Proteins co-purifying with tagged small-subunit ribosomal protein uS5 versus tag alone in baker's yeast

The small ribosomal subunit protein uS5 (encoded by RPS2) was fused to an FTP affinity tag (Flag, TEV cleavage site and Protein A) and purified from Saccharomyces cerevisiae cells together with whatever bound to it. Purifications from cells expressing the FTP tag alone serve as the background control, so proteins enriched over this control are candidate uS5 partners, either in free form or within ribosomes.

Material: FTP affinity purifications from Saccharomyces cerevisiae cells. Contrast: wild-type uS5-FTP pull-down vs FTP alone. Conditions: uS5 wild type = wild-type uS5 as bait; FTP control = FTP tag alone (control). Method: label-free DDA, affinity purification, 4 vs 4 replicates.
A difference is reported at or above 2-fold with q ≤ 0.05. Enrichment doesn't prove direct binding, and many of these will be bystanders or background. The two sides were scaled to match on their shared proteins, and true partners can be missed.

Of 424 proteins compared, 167 were enriched.

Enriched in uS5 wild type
Gene	Factor	q
RVB2	63×	0.0004
SEC27	59×	0.0001
ARO1	39×	0.002
URA2	38×	9e-05
MAM33	34×	0.0005
RPS2	30×	1e-05
RPP1B	24×	0.0001
PFK2	22×	0.001
TUB2	21×	0.001
CPA2	19×	0.0008
RPL36B	13×	0.006
RPP1A	12×	0.003
RPP2B	12×	0.02
BGL2	12×	0.002
RPP2A	11×	0.009
CHC1	9.4×	0.003
VMA2	8.3×	0.002
PDB1	8.3×	0.01
SEC7	7.8×	0.003
VMA1	7.3×	0.009
SAM2	6.4×	0.006
RPS24B/RPS24A	5.4×	0.002
PSA1	5.3×	0.03
RPL4B	5.2×	0.007
PMA1	5×	0.005
RPL2B/RPL2A	4.9×	0.002
MIR1	4.8×	0.02
RPL20B/RPL20A	4.6×	0.003
RPL32	4.5×	0.003
RPL24A	4.4×	0.005
RPS6B/RPS6A	4.2×	0.002
RPS1A	4.2×	0.004
SCW4	4.1×	0.04
RPL30	3.9×	0.04
GAL1	3.8×	0.03
RPL21A	3.7×	0.01
GAL10	3.7×	0.05
RPS1B	3.6×	0.01
RPS26A/RPS26B	3.5×	0.01
SAM1	3.4×	0.04
RPS4B/RPS4A	3.4×	0.01
RPS8B/RPS8A	3.4×	0.02
LEU2	3.3×	0.03
RPS11B/RPS11A	3.3×	0.008
RPL8A	3.2×	0.01
RPL19B/RPL19A	3.1×	0.02
RPS9B	2.9×	0.02
RPL3	2.9×	0.02
RPL12B/RPL12A	2.8×	0.03
HSC82	2.6×	0.04
RPL4A	2.5×	0.02
RPL15A	2.5×	0.04
RPS3	2.3×	0.03
RPL24B	2.1×	0.05

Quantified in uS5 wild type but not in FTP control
Symbol	Replicates detected
TSR4	4/4
FET3	4/4
KAP123	4/4
CCT8	4/4
EXG1	4/4
YOL098C	4/4
RPL33B	4/4
RVB1	4/4
RPN1	4/4
HSP42	4/4
PUP2	4/4
TUB3	4/4
RPT5	4/4
FAA4	4/4
NMD5	4/4
NAP1	4/4
ADE57	4/4
DIM1	4/4
RMT2	4/4
PTC3	4/4
MKT1	4/4
MET10	4/4
RPT1	4/4
PAA1	4/4
ARP2	4/4
NDE1	4/4
DPS1	4/4
NOG1	4/4
RPT3	4/4
GCN1	4/4
RPN2	4/4
CBR1	4/4
RPO21	4/4
PRO1	4/4
KAP95	4/4
FRS2	4/4
LYS12	4/4
KAP104	4/4
RPT6	4/4
YGR111W	4/4
PSE1	4/4
CCT4	4/4
SEC26	4/4
PRO3	4/4
FAA1	4/4
SCW10	4/4
DNM1	4/4
GTR2	4/4
VOA1	4/4
LYS21/LYS20	4/4
RPN3	4/4
TYR1	4/4
SEH1	4/4
CTS1	4/4
BUD23	4/4
CRM1	4/4
HXT7	4/4
RNA1	4/4
PSG1	4/4
ARC35	4/4
SCS2	4/4
ILV1	4/4
PYC2	4/4
ERG26	4/4
MTC1	4/4
COX2	4/4
THS1	4/4
APA1	4/4
OPI3	4/4
MPM1	4/4
ARP3	4/4
CDC10	4/4
NCP1	4/4
IRC22	4/4
NPA3	4/4
LAG2	4/4
PET10	4/4
GCD6	4/4
MRPL10	4/4
TIF34	4/4
KAP122	4/4
RPN8	4/4
VID27	4/4
GPN3	4/4
YHM2	4/4
SUC2	4/4
MTR10	4/4
GEA2	4/4
ATP17	4/4
MCM4	4/4
ITR1	4/4
COX9	4/4
DBP9	4/4
MRP20	4/4
GPN2	4/4
SVF1	4/4
RPG1	4/4
NSA2	4/4
PRE9	4/4
CCT6	4/4
ALD5	4/4
ARG7	4/4
SLC1	4/4
MRPL51	4/4
MYO2	4/4
NOP58	4/4
RPC40	4/4
DHH1	4/4
TOM22	4/4
HAT2	4/4
YPL225W	4/4
HTS1	4/4
MES1	4/4

The bait itself and many ribosomal proteins, including the P-stalk proteins, are enriched, as expected when tagged uS5 is built into ribosomes. Candidates that likely act on free uS5 include Tsr4, its dedicated assembly chaperone, and the chaperonin CCT subunits, which were seen only with the bait, while the AAA+ ATPases Rvb1 and Rvb2 also rank high. Large, abundant enzymes such as Aro1, Ura2 and Cpa2, plus plasma-membrane proteins like Pma1, are frequent background binders in yeast affinity purifications, and their enrichment may partly reflect the much larger amount of material recovered with the bait.